**Protein composition of pooled human tear fluid collected on Schirmer strips**

Tear fluid was collected from healthy people on Schirmer strips, paper strips placed under the lower eyelid that soak up tears. The proteins were digested directly on the strip, and the resulting peptides from all donors were combined into one pool. That pool was injected repeatedly and measured by data-independent acquisition, which fragments every peptide ion in turn and not only the most abundant ones.

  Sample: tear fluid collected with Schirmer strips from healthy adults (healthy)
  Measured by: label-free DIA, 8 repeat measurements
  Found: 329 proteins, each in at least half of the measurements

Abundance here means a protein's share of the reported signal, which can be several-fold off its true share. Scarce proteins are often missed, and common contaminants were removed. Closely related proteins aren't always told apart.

PRR4: 20%; LYZ: 19%; LTF: 13%; P0DOX2 (Immunoglobulin alpha-2 heavy chain): 7.6%; ALB: 6.7%; IGHA1: 4%; SCGB2A1: 3.4%; AZGP1: 2.5%; IGKC: 1.8%; SCGB1D1: 1.6%; PIGR: 1.6%; JCHAIN: 1.3%; OPRPN: 1.2%; CST4: 1%; P0DOX5 (Immunoglobulin gamma-1 heavy chain): 0.87%; IGHG2: 0.78%; DMBT1: 0.72%; P0DOX7 (Immunoglobulin kappa light chain): 0.69%; SMR3A: 0.58%; IGLL5: 0.57%; DEFA1/DEFA3: 0.44%; IGKV3-20: 0.31%.
ACTB/ACTG1: 0.3%; HSPB1: 0.27%; KRT19: 0.26%; IGKV3-7: 0.26%; IGHM: 0.24%; TF: 0.24%; LCN1P1: 0.21%; S100A4: 0.2%; IGKV3D-11/IGKV3-11: 0.2%; SLPI: 0.2%; H2AC4/H2AC11/H2AC7/…: 0.19%; EEF1A1/EEF1A1P5: 0.18%; SERPINA1: 0.17%; ACTBL2: 0.17%; GAPDH: 0.17%; PLA2G2A: 0.17%; HPX: 0.16%; PRR27: 0.15%; APOA1: 0.15%; HP: 0.15%; S100A8: 0.14%; GSTP1: 0.14%.
PRDX1: 0.14%; ANXA1: 0.13%; MIF: 0.12%; IGLV1-47: 0.12%; IGHV3-23/IGHV3-30/IGHV3-30-5: 0.12%; IGKV4-1: 0.12%; MUC5AC: 0.12%; CLU: 0.11%; PKM: 0.11%; MSLN: 0.11%; CST1: 0.11%; IGHV1-18: 0.11%; PRDX5: 0.1%; H2BC12/H2BC12L/H2BC5/…: 0.1%; H4C1: 0.099%; IGKV2-28/IGKV2D-28: 0.097%; SFN: 0.095%; C3: 0.089%; ANXA2: 0.088%; PRDX6: 0.087%; FABP5: 0.084%; ENO1: 0.083%.
ALDH3A1: 0.08%; TXN: 0.078%; LDHA: 0.073%; CP: 0.07%; HSPA1A/HSPA1B: 0.069%; SELENBP1: 0.067%; LCN2: 0.066%; A2M: 0.063%; EZR: 0.061%; HSPA8: 0.06%; PCF11: 0.058%; SERPINA3: 0.055%; ORM1: 0.054%; TAGLN2: 0.053%; IGHV4-61/IGHV4-39/IGHV4-59/…: 0.051%; TPI1: 0.05%; AKR1C2/AKR1C1: 0.05%; B2M: 0.049%; TUBB4B: 0.048%; IGKV3D-15: 0.047%; ALDH1A1: 0.047%; TGM2: 0.045%.
ZG16B: 0.044%; PPIA: 0.044%; FGA: 0.043%; LGALS3BP: 0.043%; SERPINB1: 0.042%; YWHAZ: 0.041%; FGB: 0.041%; CST3: 0.039%; GC: 0.038%; APOA2: 0.038%; VTN: 0.038%; CALM1/CALM2/CALM3: 0.038%; ADH7: 0.037%; LGALS3: 0.036%; CTSB: 0.036%; PFN1: 0.036%; GSR: 0.035%; TCN1: 0.035%; PEBP1: 0.034%; TUBA4A: 0.034%; SFRP1: 0.033%; APOD: 0.033%.
LPO: 0.033%; PGK1: 0.032%; IGLV3-9: 0.032%; S100A11: 0.031%; HSPG2: 0.029%; ENO3: 0.028%; NUCB2: 0.028%; ASS1: 0.028%; CMPK1: 0.028%; CAPNS1: 0.026%; IGHG4: 0.026%; KRT8: 0.026%; PLTP: 0.026%; CTSD: 0.025%; A1BG: 0.024%; YWHAQ: 0.024%; CLIC1: 0.023%; WDR1: 0.023%; FGG: 0.022%; CAPN1: 0.022%; KRT7: 0.021%; S100A9: 0.021%.
ALDOA: 0.021%; CSTB: 0.02%; CST2: 0.02%; HSPA6: 0.02%; ANXA5: 0.019%; CNDP2: 0.019%; IDH1: 0.019%; PSME1: 0.019%; PSAP: 0.019%; GANAB: 0.019%; AHSG: 0.019%; MYL6: 0.018%; SERPINB5: 0.018%; PGAM1: 0.018%; AMBP: 0.018%; MDH1: 0.017%; CFL1: 0.017%; LRG1: 0.017%; ACTN4: 0.017%; AKR1A1: 0.017%; MYH14: 0.016%; CCT8: 0.016%.
HSP90AA1: 0.016%; RNH1: 0.016%; ANXA11: 0.015%; PGD: 0.015%; KNG1: 0.015%; TUBA1B: 0.015%; GSN: 0.015%; EEF2: 0.014%; PYGL: 0.014%; AGR2: 0.014%; APOBEC3A: 0.014%; HRG: 0.014%; ADH1C: 0.013%; TUBB: 0.013%; SERPING1: 0.013%; ANXA3: 0.013%; UBB/UBC/RPS27A/…: 0.013%; PLS3: 0.013%; MYL12B/MYL12A: 0.013%; CFH: 0.013%; QSOX1: 0.012%; TFF1: 0.012%.
PRDX2: 0.012%; AHNAK: 0.012%; CAPN2: 0.012%; RHOA: 0.012%; PDLIM1: 0.012%; CAPS: 0.012%; APOB: 0.012%; IGKV1D-13/IGKV1-13: 0.011%; PGLS: 0.011%; TKT: 0.011%; C4A: 0.011%; FBP1: 0.01%; SERPINC1: 0.01%; GSTO1: 0.01%; APRT: 0.01%; YWHAE: 0.01%; CAP1: 0.01%; IL1RN: 0.0099%; AHCY: 0.0096%; PLG: 0.0096%; RAB10: 0.0092%; GPX1: 0.0091%.
CAPZB: 0.009%; ARF3/ARF1: 0.009%; GMPPB: 0.0089%; GDI2: 0.0086%; CTSG: 0.0085%; IGLV3-10: 0.0085%; VCP: 0.0083%; UBA1: 0.0082%; IGHV5-51: 0.008%; CFB: 0.0079%; MPO: 0.0079%; HSPA5: 0.0077%; CAPG: 0.0076%; CBR1: 0.0075%; IQGAP1: 0.0074%; PDIA3: 0.0073%; TIMP1: 0.0073%; C4BPA: 0.0073%; PSME2: 0.0073%; APOH: 0.0072%; ITIH2: 0.007%; F2: 0.0069%.
SERPINF1: 0.0069%; RNASE4: 0.0068%; CD14: 0.0068%; GLUL: 0.0067%; GPI: 0.0066%; MYH9: 0.0065%; APOA4: 0.0065%; PRDX4: 0.0065%; AGT: 0.0062%; RNASET2: 0.0061%; CHI3L2: 0.0061%; DSP: 0.0058%; CD59: 0.0058%; HEBP2: 0.0058%; HSP90AB1: 0.0057%; PSMA1: 0.0056%; IGHG3: 0.0054%; ALDH1A3: 0.0053%; CXCL17: 0.0053%; APOC3: 0.0053%; KPNB1: 0.0053%; TCP1: 0.005%.
PCBP1: 0.005%; PHGDH: 0.0048%; PEBP4: 0.0047%; IGLL1: 0.0047%; UGP2: 0.0047%; ATP1B1: 0.0046%; WFDC2: 0.0046%; RNPEP: 0.0046%; GLOD4: 0.0043%; ITIH4: 0.0042%; PLIN3: 0.0041%; TYMP: 0.0041%; JUP: 0.004%; TTR: 0.004%; P4HB: 0.0039%; RPSA: 0.0039%; AFM: 0.0038%; ACTR3: 0.0038%; NUCB1: 0.0038%; PSMA2: 0.0037%; PARK7: 0.0036%; PRSS8: 0.0036%.
EVPL: 0.0035%; CTTN: 0.0035%; USP5: 0.0035%; CD55: 0.0034%; ST13/ST13P4: 0.0034%; APOE: 0.0034%; CAPZA1: 0.0034%; DDT: 0.0033%; DSTN: 0.0033%; LAP3: 0.0032%; LMNA: 0.0032%; VPS4B: 0.0032%; NPEPPS: 0.0031%; G6PD: 0.003%; LTA4H: 0.003%; HNRNPK: 0.003%; SPARCL1: 0.003%; EFHD2: 0.0029%; CLTC: 0.0029%; NPC2: 0.0028%; CCT3: 0.0027%; MDH2: 0.0027%.
GPX3: 0.0027%; PGLYRP2: 0.0027%; VCL: 0.0027%; SH3BGRL: 0.0027%; DPP4: 0.0026%; BLVRB: 0.0026%; DAG1: 0.0026%; ANXA4: 0.0026%; LASP1: 0.0025%; ITIH1: 0.0025%; EIF4A1/EIF4A2: 0.0024%; ANXA7: 0.0023%; CRYZ: 0.0022%; ATP5F1B: 0.0021%; C9: 0.0021%; VIM: 0.0021%; AMY1B/AMY1C/AMY1A: 0.002%; PAFAH1B1: 0.002%; NAPRT: 0.0019%; ATP5F1A: 0.0019%; FN1: 0.0018%; CANX: 0.0018%.
ATP1A1: 0.0017%; AKR7A2: 0.0017%; GFUS: 0.0017%; PDIA6: 0.0015%; S100A14: 0.0015%; NSF: 0.0015%; CAST: 0.0014%; PFKL: 0.0013%; PREP: 0.0013%; ALDH9A1: 0.0012%; GSS: 0.0012%; GFPT1: 0.0011%; PYGB: 0.001%; APEH: 0.001%; LSR: 0.00084%; MTHFD1: 0.00078%; ATP6V1A: 0.0007%; GRHPR: 0.00061%; HSPA4: 0.00057%; YWHAH: 0.00042%; PPL: 0.00029%.

Secretory products of the lacrimal gland dominate the top of the list: proline-rich protein 4, lysozyme, lactotransferrin, mammaglobin-B and zinc-alpha-2-glycoprotein. Secretory IgA is also prominent, as alpha heavy chains with J chain and polymeric immunoglobulin receptor, consistent with mucosal antibody transport into tears. Plasma proteins such as albumin, transferrin and hemopexin, and epithelial proteins such as keratin 19, are expected in strip-collected tears, because the strip touches the conjunctiva. Values are each protein's share of the total measured intensity, not absolute amounts. The eight replicates are repeat injections of one pooled sample, so they reflect measurement precision rather than differences between people.